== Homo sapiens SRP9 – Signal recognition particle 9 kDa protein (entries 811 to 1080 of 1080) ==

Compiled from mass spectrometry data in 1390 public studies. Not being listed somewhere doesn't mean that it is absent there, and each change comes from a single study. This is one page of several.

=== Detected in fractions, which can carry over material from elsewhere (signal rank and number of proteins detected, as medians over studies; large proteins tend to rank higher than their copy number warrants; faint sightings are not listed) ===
- K562 cells, lysosomes	no. 440 of 3700 (1 study)
- BLaER1 cells, chromatin	no. 500 of 4800 (1 study)
- kidney organoids, extracellular matrix	no. 440 of 3500 (1 study)
- NCCIT cells, membranes	no. 440 of 3400 (1 study)
- neuroblastoma xenograft, plasma membrane	no. 500 of 4300 (1 study)
- metastatic melanoma tissue, extracellular vesicles	no. 600 of 6000 (1 study)
- HEK293T cells, mitochondria	no. 410 of 2700 (1 study)
- brain microvascular endothelial cells, extracellular vesicles	no. 440 of 2900 (1 study)
- tumoroids, culture medium	no. 230 of 760 (1 study)
- naive pluripotent stem cells, chromatin	no. 630 of 5600 (1 study)
- U2OS cells, nucleus	no. 410 of 2300 (2 studies, 290 to 520)
- KBM-7 cells, chromatin	no. 480 of 3200 (1 study)
- breast cancer cell lines, culture medium	no. 330 of 1500 (1 study)
- HCT116 cells, nucleoli	no. 270 of 970 (1 study)
- BEAS-2B cells, cytoplasm	no. 560 of 3800 (1 study)
- HEK293 cells, nucleus	no. 310 of 1200 (1 study)
- NBL-S cells, plasma membrane	no. 630 of 4800 (1 study)
- HIPEC cells, extracellular vesicles	no. 460 of 2200 (1 study)
- HEK293 cells, cytosol	no. 460 of 2200 (2 studies, 180 to 740)
- HIPEC cells, extracellular vesicles (Homo sapiens with Human betaherpesvirus 5)	no. 490 of 2300 (1 study)
- colorectal cancer organoids, culture medium	no. 630 of 3700 (1 study)
- HEK293F cells, nucleus	no. 750 of 5100 (1 study)
- pancreatic ductal adenocarcinoma cells, secretome	no. 590 of 3100 (1 study)
- AC16 cells, extracellular vesicles	no. 480 of 2000 (1 study)
- HCT116 cells, nucleus	no. 590 of 3100 (2 studies, 570 to 610)
- HCT116 cells, cytoplasm	no. 610 of 3200 (1 study)
- engineered vascular tissue, ECM-enriched extract (guanidine)	no. 960 of 7800 (1 study)
- brain microvascular endothelial cells, culture medium	no. 450 of 1700 (1 study)
- REH cells, nucleus	no. 410 of 1400 (1 study)
- LS1034 cells, culture medium	no. 830 of 5700 (1 study)
- HEK293 cells, mitochondria	no. 920 of 7000 (2 studies, 720 to 1100)
- HEK293F cells, sucrose cushion pellet	no. 500 of 2000 (1 study)
- fetal cortex cerebroids, cellular CHAPS-soluble fraction	no. 580 of 2700 (1 study)
- BEAS-2B cells, nucleus	no. 680 of 3600 (1 study)
- C91/PL cells, virions (Homo sapiens with Human T-lymphotropic virus 1)	no. 520 of 2100 (1 study)
- SW480 cells, culture medium	no. 850 of 5100 (1 study)
- SH-SY5Y cells, cell surface	no. 570 of 2300 (1 study)
- RPE1 cells, chromatin	no. 810 of 4600 (1 study)
- MIA PaCa-2 cells, membranes	no. 580 of 2300 (1 study)
- fibroblasts, nucleus	no. 990 of 6600 (1 study)
- HEK293 cells, soluble fraction	no. 800 of 4300 (1 study)
- myeloma plasma cells, cell surface	no. 560 of 2000 (1 study)
- fibroblasts, nucleus (Homo sapiens with Murine respirovirus)	no. 1000 of 6600 (1 study)
- Ewing sarcoma xenograft tumors, plasma membrane (Homo sapiens with Mus musculus)	no. 550 of 1800 (1 study)
- MEG-01 cells, secretome	no. 630 of 2300 (1 study)
- pancreatic cancer cell lines, cell surface	no. 780 of 3600 (1 study)
- PC-3 cells, membranes	no. 880 of 4600 (1 study)
- iPSC-derived astrocytes, culture medium	no. 740 of 3100 (1 study)
- ASC52telo cells, extracellular vesicles	no. 810 of 3700 (1 study)
- IMR-5 cells, plasma membrane	no. 910 of 4500 (1 study)
- MIA PaCa-2 cells, culture medium	no. 690 of 2600 (2 studies, 630 to 750)
- iPSC-derived motor neurons, synaptosomes	no. 790 of 3300 (1 study)
- dental pulp stem cells, culture medium	no. 660 of 2300 (1 study)
- HCT116 cells, membranes	no. 850 of 3800 (1 study)
- HEK293 cells, exported nanoparticle-condensate complexes	no. 700 of 2500 (1 study)
- HEK293F cells, cytoplasm	no. 1100 of 5700 (1 study)
- RS4;11 cells, cell surface	no. 690 of 2400 (1 study)
- PANC-1 cells, culture medium	no. 750 of 2800 (1 study)
- 16HBE14o- cells, microvesicles	no. 870 of 3800 (1 study)
- U2OS cells, microtubule-enriched residue	no. 780 of 2800 (1 study)
- LAPC-4 cells, extracellular vesicles	no. 1100 of 5600 (1 study)
- colorectal cancer cell lines, culture medium	no. 950 of 4100 (1 study)
- MDA-MB-231 cells, cytosol	no. 1000 of 4200 (1 study)
- iPSC-derived astrocytes, extracellular vesicles (Homo sapiens with JC polyomavirus)	no. 960 of 3600 (1 study)
- HEK293F cells, microsomes	no. 950 of 3500 (1 study)
- pancreatic cancer cell lines, culture medium	no. 1000 of 4100 (1 study)
- lung cancer cell lines, culture medium	no. 1000 of 4100 (1 study)
- HEK293T cells, extracellular vesicles	no. 1100 of 4200 (1 study)
- cerebral cortex, microvessels	no. 1300 of 6100 (1 study)
- IMR-90 cells, insoluble fraction	no. 1500 of 7300 (1 study)
- A549 cells, early endosomes (Homo sapiens with Influenza A virus)	no. 1500 of 7400 (1 study)
- iPSC-derived astrocytes, extracellular vesicles	no. 1000 of 3600 (1 study)
- K562 cells, lysosomal insoluble fraction	no. 1000 of 3600 (1 study)
- K562 cells, NP-40-soluble fraction	no. 1300 of 5400 (1 study)
- retina, RIPA buffer extract	no. 1200 of 4600 (1 study)
- 16HBE14o- cells, microvesicles (Homo sapiens with Mycobacteroides abscessus)	no. 1200 of 4500 (1 study)
- fibroblasts, organelles (Homo sapiens with Murine respirovirus)	no. 1500 of 6700 (1 study)
- fibroblasts, organelles	no. 1600 of 6700 (1 study)
- foreskin fibroblasts, cytoplasm	no. 1500 of 5900 (1 study)
- A549 cells, late endosomes (Homo sapiens with Influenza A virus)	no. 1800 of 7200 (1 study)
- glioblastoma cells, mitochondria-associated membranes	no. 1900 of 7500 (1 study)
- fibroblasts, cytosol	no. 1700 of 6100 (1 study)

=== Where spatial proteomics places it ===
- nucleus (UniProt gives cytoplasm)	NCI-H1975 cells, NCI-H2009 cells, NCI-H727 cells, U2OS cells, THP-1 cells, CFBE41o- cells

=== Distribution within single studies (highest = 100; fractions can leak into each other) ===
- Kupffer cells 100, liver sinusoidal endothelial cells 47, hepatocytes 36, hepatic stellate cells 20
- ECRF24 cells 100, Caki-2 cells 88, Caki-1 cells 72, ACHN cells 56, down to A-498 cells 50
- REH cells cell surface 100, RS4;11 cells cell surface 83, EBV B lymphoblastoid cells cell surface 47, SEM cells cell surface 41, down to SUP-B15 cells cell surface 20
- KG-1a cells 100, THP-1 cells 96, KG-1 cells 89, PLB-985 cells 83, down to RS4;11 cells 25
- RPMI-7951 cells 100, A375 cells 85, SK-MEL-1 cells 83, SH-4 cells 79, down to G-361 cells 45
- embryonic stem cells 100, 2102Ep cells 44, foreskin fibroblasts 27
- induced pluripotent stem cells 100, HUVEC 34, iPSC-derived endothelial cells 33
- fractions of trophectoderm stem cells: nanovesicles 100, whole 82, extracellular vesicles 26
- stromal vascular fraction 100, white adipose tissue 30, adipocytes 18
- Hep3B cells 100, HuH-1 cells 76, SNU-182 cells 74, PLC/PRF/5 cells 64, down to HuH-6 cells 39
- colorectal cancer cell lines culture medium 100, pancreatic cancer cell lines culture medium 82, lung cancer cell lines culture medium 79, cancer-associated fibroblasts culture medium 51
- AsPC-1 cells 100, Panc 10.05 cells 83, MIA PaCa-2 cells 75, HPAC cells 24, down to SW1990 cells 14
- Hep3B cells 100, HuH-1 cells 77, SNU-182 cells 74, PLC/PRF/5 cells 64, down to Huh-6 cells 39
- NCI-H23 cells culture medium 100, NCI-H1437 cells culture medium 59, NCI-H1975 cells culture medium 37
- GIN8 cells 100, astrocytes 84, GIN28 cells 53, GIN31 cells 46
- SK-OV-3 cells 100, IGROV1 cells 78, OVSAHO cells 54, A2780 cells 53, down to CaOV3 cells 37
- fractions of HEK293T cells: microsomes 100, whole 58, SEC61b-positive ER membrane vesicles 43
- fractions of MDA-MB-231 cells: blebbisomes 100, large extracellular vesicles 82, motile vesicles 56, small extracellular vesicles 24

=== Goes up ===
- chromatin fraction of human BLaER1 cells | 24 h after induction vs uninduced, both DMSO vehicle | 1.7× (n=3)
- human cerebral organoids derived from stem cells | day 25 vs day 0 of differentiation | 1.4× (n=4)
- 10-week cortical organoids differentiated from human induced pluripotent stem cells vs human induced pluripotent stem cells (UCLiOO017-A-1 line) | cortical organoids (IDMA medium) vs undifferentiated iPSCs | 2.9× (n=3)
- 10-week cortical organoids differentiated from human induced pluripotent stem cells vs human induced pluripotent stem cells (UCLiOO017-A-1 line) | cortical organoids (BrainPhys medium) vs undifferentiated iPSCs | 1.6× (n=3)
- cultured human cells | FBL knockdown vs scrambled control, 48 h | 1.4× (n=3)
- cultured human cells | FBL knockdown vs scrambled control, 96 h | 1.4× (n=3)
- human HCT116 colorectal cancer cells | CSC-enriched spheroids in serum-free 3D culture vs adherent parental cells in serum-containing medium | 1.9× (n=3)
- secretome (conditioned medium) of human Huh-7 cells | 5 uM alpha-amanitin (24 h) vs DMSO control | 1.3× (n=2)
- human Huh7.5 hepatoma cells transduced with lentivirus | Zika virus infection vs mock, in empty-vector control cells | 1.9× (n=4)
- human Huh7.5 hepatoma cells transduced with lentivirus | dengue virus 2 infection vs mock, in empty-vector control cells | 1.7× (n=5)
- day-12 induced neurons derived from human H9 embryonic stem cells | ATG12 knockout vs wild type | 1.3× (n=3)
- human induced pluripotent stem cells 201B7 vs human dermal fibroblasts HDF1388 in culture | iPSC 201B7 vs parental dermal fibroblasts | 1.9× (n=3)
- small extracellular vesicles from the supernatant of human iPSC-derived astrocytes | JC polyomavirus infection (day 21) vs mock infection | 1.7× (n=4)
- small extracellular vesicles from the supernatant of human iPSC-derived astrocytes | JC polyomavirus infection (day 28) vs mock infection | 1.5× (n=4)
- RNA-crosslinked protein interphase (OOPS) from human KU812 cells | RUNX1 depletion vs control | 1.7× (n=3)
- liver tissue from patients with hepatocellular carcinoma | hepatocellular carcinoma tumor vs adjacent non-tumor tissue | 2.1× (n=124)
- liver tissue of hepatocellular carcinoma patients | hepatocellular carcinoma tumor vs matched adjacent non-tumor tissue | 1.6× (n=8)
- formalin-fixed paraffin-embedded liver tissue from patients with hepatocellular carcinoma | lymphocyte-rich hepatocellular carcinoma vs adjacent normal tissue | 1.7× (n=13)
- RIPA-soluble protein fraction of human liver tissue | severe alcohol-related hepatitis vs healthy liver | 1.5× (n=11)
- liver biopsies from adults | NASH vs healthy liver | quantified only in NASH (n=4)
- surgically resected lung tissue from lung adenocarcinoma patients | lung adenocarcinoma vs matched adjacent normal lung | 2.1× (n=22)
- WHO grade I meningioma tumour tissue from patients | formalin-fixed paraffin-embedded vs fresh frozen preservation | 2.4× (n=8)
- primary human myotubes differentiated in culture from skeletal muscle myoblasts in serum-free medium | IGF1 supplementation vs none, day 5 of differentiation | 1.9× (n=4)
- primary human myotubes differentiated in culture from skeletal muscle myoblasts in serum-free medium | IGF1 supplementation vs none, day 10 of differentiation | 1.8× (n=4)
- human NB1 neuroblastoma cells | ALKAL2 with lorlatinib vs ALKAL2 alone, 24 h | 1.3× (n=2)
- 3D neural stem cell spheroids derived from human SBAD2 iPSCs by neural induction vs human SBAD2 induced pluripotent stem cells | day 21 neural stem cells vs day 0 iPSCs | 1.6× (n=5)
- formalin-fixed paraffin-embedded pancreas tissue from people | pancreatoblastoma vs normal | 1.7× (n=9)
- proteinase K-resistant amyloid-enriched pellet from human RT4 bladder cancer cells | formic acid vs water resuspension of the pellet | 4.6× (n=3)
- in vitro differentiated human SGBS adipocytes | 10 µM TBBPS vs DMSO (8 days) | 1.8× (n=4)
- human SH-SY5Y neuroblastoma cells | differentiated vs undifferentiated, wild type | 1.7× (n=3)
- formalin-fixed paraffin-embedded soft tissue sarcoma tumours from patients | synovial sarcoma vs undifferentiated pleomorphic sarcoma | 2.1× (n=8)
- human pluripotent stem cells differentiating into cerebral organoids | 8 days vs 0 min of differentiation | 1.3× (n=4)
- chromatin fraction of human U2OS cells | H2O2 (20 min) vs untreated | 2.2× (n=4)
- chromatin fraction of human U2OS cells | H2O2 (60 min) vs untreated | 2.7× (n=4)
- culture supernatant of human U937 cells | TNF plus Smac mimetic plus IDN-6556 (7 h) vs untreated | 4.6× (n=4)
- human UM-Chor1 chordoma cells expressing Cas9 | TBXT-inhibiting DARPin D4 vs control DARPin E3_5, both with IGFBP3 knockout | 1.6× (n=3)

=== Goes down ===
- human A375 melanoma cells | TYW2 knockout vs wild type | 1.7× (n=6)
- human acute myeloid leukaemia cells | TGS1 knockdown vs control shRNA | 1.5× (n=3)
- extracellular vesicles isolated from human amniotic fluid | term vs second trimester gestation | 2.2× (n=6)
- primary B cells isolated from human peripheral blood and cultured | EBV infection (4 days) vs uninfected | 1.4× (n=3)
- primary B cells isolated from human peripheral blood and cultured | EBV infection (7 days) vs uninfected | 1.5× (n=3)
- primary B cells isolated from human peripheral blood and cultured | EBV infection (14 days) vs uninfected | 1.4× (n=3)
- primary B cells isolated from human peripheral blood and cultured | EBV infection (28 days) vs uninfected | 1.5× (n=3)
- brain microvessels isolated from post-mortem human cortex | development group (neonates and infants) vs children and adults | 1.8× (n=10)
- human cerebral organoids derived from stem cells | day 120 vs day 0 of differentiation | 1.4× (n=4)
- primary chronic lymphocytic leukemia B cells from peripheral blood of patients, cultured ex vivo | 48 h after BCR stimulation vs before stimulation | 1.6× (n=6)
- primary chronic lymphocytic leukemia B cells from peripheral blood of patients, cultured ex vivo | 96 h after BCR stimulation vs before stimulation | 1.9× (n=6)
- cortical neurons differentiated from human induced pluripotent stem cells vs neural progenitor cells differentiated from human induced pluripotent stem cells | neurons vs neural progenitor cells | 1.6× (n=6)
- human neocortex-derived neuroepithelial stem cell cultures | 30 days of differentiation vs undifferentiated stem cells | 2× (n=3)
- human neocortex-derived neuroepithelial stem cell cultures | 60 days of differentiation vs undifferentiated stem cells | 2.4× (n=3)
- human neocortex-derived neuroepithelial stem cell cultures | 90 days of differentiation vs undifferentiated stem cells | 3.1× (n=3)
- human neocortex-derived neuroepithelial stem cell cultures | 120 days of differentiation vs undifferentiated stem cells | 1.5× (n=2)
- human gingival fibroblasts cultured in vitro | HSV-1 infection 48 h vs 0 h | 1.7× (n=3)
- human gingival fibroblasts cultured in vitro | HSV-1 infection 72 h vs 0 h | 1.6× (n=3)
- differentiated human HepaRG hepatocyte-like cells | low-dose deoxynivalenol vs DMSO vehicle | 1.7× (n=4)
- differentiated human HepaRG hepatocyte-like cells | middle-dose deoxynivalenol vs DMSO vehicle | 1.8× (n=4)
- differentiated human HepaRG hepatocyte-like cells | high-dose deoxynivalenol vs DMSO vehicle | 2.6× (n=4)
- human HT-1080 fibrosarcoma cells | miR-940 overexpression vs control pre-miR transfection | 1.8× (n=4)
- human HT-29 colorectal adenocarcinoma cells | 50 µM mitragynine (24 h) vs DMSO vehicle | 1.8× (n=5)
- human hTERT RPE-1 retinal pigment epithelial cells | ionizing radiation-induced senescence vs proliferating cells | 2.2× (n=4)
- polysomes isolated from human Huh7 cells | poliovirus (4 h) vs mock | 1.8× (n=3)
- human imBMEP-A immortalized bone marrow erythroid progenitor cells | day 7 vs day 0 of differentiation | 1.7× (n=8)
- human IMR-32 neuroblastoma cells stably transduced with shRNA lentivirus | PHLDA1 silencing vs control shRNA | 1.9× (n=5)
- NP-40-soluble fraction of human IMR90 lung fibroblasts | replicative senescent vs proliferative | 1.7× (n=4)
- H9 human embryonic stem cells differentiating into induced neurons by NGN2 induction | day 1 vs day 0 of neuronal differentiation | 1.5× (n=2)
- H9 human embryonic stem cells differentiating into induced neurons by NGN2 induction | day 2 vs day 0 of neuronal differentiation | 1.5× (n=2)
- H9 human embryonic stem cells differentiating into induced neurons by NGN2 induction | day 8 vs day 0 of neuronal differentiation | 1.7× (n=2)
- H9 human embryonic stem cells differentiating into induced neurons by NGN2 induction | day 10 vs day 0 of neuronal differentiation | 1.4× (n=2)
- H9 human embryonic stem cells differentiating into induced neurons by NGN2 induction | day 12 vs day 0 of neuronal differentiation | 1.3× (n=2)
- human iPSC-derived NGN2-induced glial-free excitatory neurons (igNeurons) differentiated from iPSCs | day 15 vs day 9 of differentiation | 1.7× (n=3)
- human iPSC-derived NGN2-induced glial-free excitatory neurons (igNeurons) differentiated from iPSCs | day 40 neurons vs undifferentiated iPSCs | 2.9× (n=3)
- human iPSC-derived cells carrying doxycycline-inducible NGN2, cultured feeder-free | day 14 of neuronal induction vs undifferentiated iPSCs | 1.6× (n=3)
- human iPSC-derived cardiomyocytes | day 60 vs day 5 of maturation, cTnC D65A mutant | 3.4× (n=3)
- human iPSC-derived endothelial cells vs human induced pluripotent stem cells | iPSC-derived endothelial cells (day 21) vs undifferentiated iPSCs | 2.9× (n=3)
- human induced pluripotent stem cells differentiated into keratinocytes in culture | day 17 of differentiation vs day 0 | 1.5× (n=5)
- human KOLF2.1J iPSCs differentiated into neurons in culture | day 21 of neuronal differentiation vs undifferentiated iPSCs | 2.6× (n=5)
- human KOLF2.1J iPSCs differentiated into neurons in culture | day 28 of neuronal differentiation vs undifferentiated iPSCs | 3.7× (n=5)
- human jejunal enteroids derived from adult stem cells | apical-out suspension culture vs Matrigel culture, both in differentiation medium for 6 days | 2.9× (n=4)
- human K029A melanoma cells | chronic BRAF-inhibitor resistant vs parental, both DMSO-treated | 1.5× (n=3)
- lysosomes isolated by Lyso-IP from human K562 CRISPRi cells (total lysosomal extract) | ATP6V1E1 knockdown vs non-targeting control | 1.6× (n=3)
- human MDA-MB-231 breast cancer cells | palbociclib (7 days) vs DMSO, in serum-containing medium | 2× (n=2)
- human MDA-MB-231 breast cancer cells | palbociclib (7 days) vs DMSO, serum-free medium for the last 24 h | 1.6× (n=3)
- in vitro polarized macrophages derived from blood monocytes of healthy donors | M1 polarization (LPS + IFN-gamma) vs M2 polarization (IL-4 + IL-13) | 1.6× (n=3)
- primary human myotubes differentiated in culture from skeletal muscle myoblasts in serum-free medium | day 10 vs day 1 of differentiation, without IGF1 | 1.8× (n=4)
- human PANC-1 pancreatic carcinoma cells | vvDD-IL2 vaccinia virus infection vs mock | 1.3× (n=4)
- pancreatic cells differentiated in vitro from human embryonic stem cell line HUES8 | day 59 duct-like organoids vs day 13 pancreatic progenitors | 1.7× (n=3)
- human ReNcell neural stem cells differentiated into neurons | day 18 vs day 0 of neuronal induction, 2D culture | 1.6× (n=2)
- human ReNcell neural stem cells differentiated into neurons | day 8 vs day 0 of neuronal induction, 3D culture | 1.7× (n=2)
- human ReNcell neural stem cells differentiated into neurons | day 18 vs day 0 of neuronal induction, 3D culture | 2.4× (n=2)
- human SH-SY5Y neuroblastoma cells | retinoic acid in 10% FBS for 6 days vs undifferentiated | 1.8× (n=3)
- human SH-SY5Y neuroblastoma cells | retinoic acid then retinoic acid plus TPA in 10% FBS for 6 days vs undifferentiated | 1.6× (n=3)
- human SH-SY5Y neuroblastoma cells | retinoic acid in 3% FBS for 6 days vs undifferentiated | 1.7× (n=3)
- human SKOV3-IP1 ovarian cancer cells | 500 nM decitabine vs untreated | 1.7× (n=3)
- human U1 promonocytic cells latently infected with HIV-1 | DON plus prostratin vs untreated | 1.5× (n=3)
- human U251 glioblastoma cells under continuous temozolomide treatment | temozolomide for 6 days vs untreated | 1.6× (n=5)
- human U-2 OS osteosarcoma cells | CPSF6 knockdown vs non-silencing control, both at 37 °C | 3.9× (n=4)
- human U-2 OS osteosarcoma cells | CPSF6 knockdown vs non-silencing control, both at 32 °C | 2.5× (n=4)
- human U-2 OS osteosarcoma cells | 32 °C vs 37 °C in non-silencing control cells | 1.5× (n=4)
- tissue-engineered human veins | reconditioning with whole blood vs decellularized | 2.6× (n=15)
- human WPMY-1 prostate stromal cells | miR-141 overexpression vs scrambled control | quantified only in Scrambled control (n=3)

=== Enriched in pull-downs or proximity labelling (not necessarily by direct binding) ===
- anti-FLAG pull-downs from human 293 cells transfected with FLAG-AK2 vs anti-FLAG pull-downs from human 293 cells transfected with empty vector | FLAG-AK2 pull-down vs empty vector pull-down, both SDA crosslinked in cells | 2.9× (n=3)
- anti-HA pull-downs from human A549 cells expressing HA-tagged viral proteins | HA-SARS-CoV ORF9b pull-down vs control pull-down | 3.9× (n=4)
- anti-p62 immunoprecipitates from human A549 cells vs IgG control immunoprecipitates from human A549 cells | p62 pull-down vs IgG control, untreated cells | 11× (n=4)
- pull-downs with NeutrAvidin beads from lysates of human bone marrow stromal cells | 6psHA pull-down vs biotin alone | quantified only in 6psHA (n=5)
- pull-downs with NeutrAvidin beads from lysates of human bone marrow stromal cells | ppsHA pull-down vs biotin alone | quantified only in ppsHA (n=5)
- RNA pull-downs from nuclear extract of human cultured cells | AMANZI G RNA pull-down vs sense control RNA pull-down | 2.5× (n=3)
- streptavidin bead pull-downs from lysates of differentiated human KM571 muscle cells | LNA phosphorothioate SSO pull-down vs beads alone | quantified only in LNA SSO (n=3)
- chromatin immunoprecipitates from doxycycline-induced human H9-TCF7L1 embryonic stem cells | anti-FLAG (FLAG-TCF7L1) pull-down vs IgG control | 38× (n=3)
- streptavidin pull-downs of biotinylated nuclear proteins from human HCT116 cells | RBM42-APEX2 pull-down vs parental control without APEX2, untreated | 2.2× (n=3)
- streptavidin pull-downs of biotinylated nuclear proteins from human HCT116 cells | RBM42-APEX2 pull-down vs parental control without APEX2, both etoposide-treated | 2.8× (n=3)
- immunoprecipitates from human HCT116 colon carcinoma cells | anti-p62 immunoprecipitation vs IgG control, trisomy 13 cells with DMSO | quantified only in 13/3 p62 DMSO (n=4)
- anti-IGF2BP3 or control IgG immunoprecipitates from human HCT116 cells | anti-IGF2BP3 pull-down vs control IgG, tunicamycin | 17× (n=3)
- anti-GFP pull-downs from human HCT116 cells | GFP-Arx1 pull-down vs untagged control | 13× (n=3)
- nascent DNA iPOND pull-downs from human HCT116 cells | EdU-biotin nascent DNA pull-down vs no biotin-azide control | quantified only in untreated (n=3)
- anti-MafB immunoprecipitates from human HEK-293 cells | MafB-transfected anti-MafB pull-down vs control pull-down | quantified only in MafB (n=3)
- streptavidin pull-downs from human HEK293 cells | BirA*Flag-tLT330 pull-down vs BirA*Flag alone | 5× (n=3)
- GFP-Trap pull-downs from nuclear-enriched extracts of human HEK293 Flp-In T-REx cells | eGFP-FAN1 pull-down vs parental cells without GFP-FAN1 | 4.9× (n=4)
- pull-downs from the nuclear fraction of DSP-crosslinked human HEK293-F cells | anti-CCT3 IP vs mock IgG IP, nuclear fraction | quantified only in nucleus CCT3 (n=4)
- anti-FLAG pull-downs from human HEK293T cells | 3xFLAG-RRP1B pull-down vs empty FLAG vector, with non-targeting siRNA | 3.3× (n=3)
- anti-FLAG pull-downs from human HEK293T cells | wild-type 3xFLAG-RPAP3 pull-down vs empty FLAG vector | quantified only in RPAP3 WT (n=3)
- streptavidin pull-downs of biotinylated proteins from human HEK293T cells expressing miniTurbo fusions | ZNF746 miniTurbo pull-down (DMSO) vs NLS-miniTurbo control | quantified only in ZNF746 DMSO (n=3)
- anti-FLAG pull-downs from human HEK293T cells transfected with N-terminal Strep-Flag-tagged constructs | CEP70 CC1-2 fragment pull-down vs RAF1 control pull-down | 3.3× (n=6)
- anti-FLAG pull-downs from human HEK293T cells | FLAG-SpCas9 wild type pull-down vs FLAG empty vector | 2.4× (n=3)
- RNA bait pull-downs on oligo(dT) beads from human HEK293T cell lysate | Pt1 RNA bait pull-down vs scrambled RNA bait pull-down | 3.1× (n=3)
- anti-FLAG pull-downs from human HEK293T cells | Flag-YTHDC1 pull-down vs empty vector pull-down | 5.9× (n=3)
- anti-FLAG pull-downs from human HEK293T cells | NUDT5-3xFlag pull-down vs untagged control pull-down | 2.8× (n=3, technical repeats)
- lysates of interferon-treated, differentiated HBV-replicating HepG2H1.3 cells, pulled down with streptavidin beads | single-stranded DNA oligomer 033 pull-down vs beads only | 22× (n=4)
- lysates of interferon-treated, differentiated HBV-replicating HepG2H1.3 cells, pulled down with streptavidin beads | single-stranded DNA oligomer 034 pull-down vs beads only | 33× (n=4)
- lysates of interferon-treated, differentiated HBV-replicating HepG2H1.3 cells, pulled down with streptavidin beads | single-stranded DNA oligomer 035 pull-down vs beads only | 71× (n=4)
- lysates of interferon-treated, differentiated HBV-replicating HepG2H1.3 cells, pulled down with streptavidin beads | double-stranded DNA oligomer 033 pull-down vs beads only | 110× (n=4)
- anti-HA pull-downs from human Huh7.5 hepatoma cells | HA-tagged IGF2BP2 pull-down vs empty-vector control pull-down, Zika virus-infected | quantified only in IGF2BP2 ZIKV (n=5)
- anti-GFP pull-downs from human iPSC-derived neurons | wild-type FUS-eGFP pull-down vs untargeted control pull-down | 3.1× (n=3)
- anti-GFP pull-downs from human iPSC-derived neurons | P525L FUS-eGFP pull-down vs untargeted control pull-down | 2× (n=3)
- co-immunoprecipitations from nuclear fractions of human NCI-H660 cells | anti-BAF155 pull-down vs rabbit IgG control | quantified only in BAF155 H660 (n=3)
- anti-ITM2B immunoprecipitates from post-mortem human retina | mouse anti-ITM2B pull-down vs mouse IgG control | 30× (n=3, technical repeats)
- BioID proximity-labelled proteins from human T-REx HEK293 cells | Env BioID vs negative control | 4.8× (n=4)
- BioID proximity-labelled proteins from human T-REx HEK293 cells | NS2A BioID vs negative control | 7× (n=3)
- BioID proximity-labelled proteins from human T-REx HEK293 cells | NS4A BioID vs negative control | 4.9× (n=4)
- BioID proximity-labelled proteins from human T-REx HEK293 cells | NS4B BioID vs negative control | 7.5× (n=4)
- GFP-UVSSA pull-downs from chromatin-enriched fractions of human U2OS UVSSA-knockout cells expressing GFP-UVSSA vs GFP-Trap pull-downs from chromatin-enriched fractions of human U2OS cells with blocked beads | GFP-UVSSA pull-down vs blocked beads, after UV | 2.3× (n=4)
- streptavidin pull-downs of APEX-biotinylated proteins from tetracycline-induced human U2OS cells under sodium arsenate stress | G3BP1-APEX vs NES-APEX pull-down, both with DMSO and arsenate stress | 2.4× (n=3)
- anti-ARID1A co-immunoprecipitations from human UROtsa urothelial cells | ARID1A antibody pull-down vs IgG control | 4.6× (n=3)

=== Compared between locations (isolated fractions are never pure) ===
- Homo sapiens | embryonal carcinoma cells vs foreskin fibroblasts | 1.7× higher (n=3)
- Homo sapiens | primary adipocytes vs stromal vascular fraction | 4.9× lower (n=7)
- extracellular vesicles isolated by density gradient from postmortem brain tissue of individuals with Alzheimer's disease | density fraction 4 (endo-lysosomal-enriched EVs) vs fraction 1 (plasma membrane-enriched EVs) | 1.5× lower (n=8)
- extracellular vesicles isolated by density gradient from postmortem brain tissue of individuals with Alzheimer's disease | density fraction 7 (mitochondria-enriched EVs) vs fraction 4 (endo-lysosomal-enriched EVs) | 1.7× higher (n=8)
- archival FFPE triple-negative breast cancer tissue, laser-microdissected cellular neighborhoods | immune-enriched vs tumor-enriched cellular neighborhood | 2.3× lower (n=4)
- Homo sapiens culture medium | CAF secretome vs colorectal cancer cell secretome | 1.7× lower (n=9)
- Homo sapiens CD4+ T cells | nucleus vs cytosol, resting cells | 1.5× higher (n=3)
- Homo sapiens cultured cells | nucleus vs cytoplasm in mock-infected cells | 4.7× higher (n=4)
- conditioned medium of human DiFi colorectal cancer cells grown in a 3D hollow-fiber bioreactor | non-vesicular fraction vs small EVs | quantified only in Non-vesicular (n=4)
- Homo sapiens | embryonic stem cells vs foreskin fibroblasts | 3.8× higher (n=3)
- Homo sapiens | fibroblasts vs iPSCs | 1.4× lower (n=3)
- Homo sapiens | foreskin fibroblasts vs HS980 embryonic stem cells | 1.3× lower (n=3)
- Homo sapiens HEK293F cells | nuclear fraction vs cytoplasmic fraction | 1.9× higher (n=4)
- human HEK293T cells expressing cleavable epitope-tagged REEP5 | microsomes vs cell lysate | 1.4× higher (n=3)
- human HEK293T cells expressing cleavable epitope-tagged SEC61b | microsomes vs cell lysate | 1.7× higher (n=3)
- Homo sapiens | HUVECs vs iPSCs | 2.9× lower (n=3)
- Homo sapiens iPSC-derived cortical neurons | neurites vs somata, wild-type ZNF804A | 1.5× lower (n=5)
- sorted cells of the IDH1-mutant astrocytoma-derived line LGG275 after growth factor withdrawal | CD44-negative GLAST-negative oligodendrocyte-like cells vs CD44-positive GLAST-positive astrocyte-like cells | 1.8× higher (n=3)
- extracellular vesicles from human MDA-MB-231 breast cancer cells | MoVes vs small EVs | 2.4× higher (n=3)
- Homo sapiens | stroma vs tumor epithelium | 1.5× lower (n=15)
- Homo sapiens | RKO cells vs iPSCs | 1.4× lower (n=3)
- human SW620 colorectal cancer cells | small membrane-bound remnants vs cell lysate | quantified only in SW620 lysate (n=3)
- Homo sapiens trophectoderm stem cells | extracellular vesicles vs whole cell lysate | 2.8× lower (n=6)
- Homo sapiens | whole adipose tissue vs stromal vascular fraction | 2.3× lower (n=7)

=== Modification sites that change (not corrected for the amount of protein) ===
- K61 ubiquitination (GlyGly-Lys) (P49458): human A549-ACE2 cells | SARS-CoV-2 infection (24 h) vs mock | 1.9× lower (n=4)
- K76 ubiquitylation (GlyGly on lysine) (P49458): left atrial appendage tissue of patients undergoing cardiac valve surgery | atrial fibrillation vs sinus rhythm | 1.6× lower (n=3)
- T85 phosphorylation (P49458): human RPE-1 retinal pigment epithelial cells | kinase-dead DYRK1A(K188R)-SFB vs wild-type DYRK1A-SFB overexpression | 1.3× lower (n=4)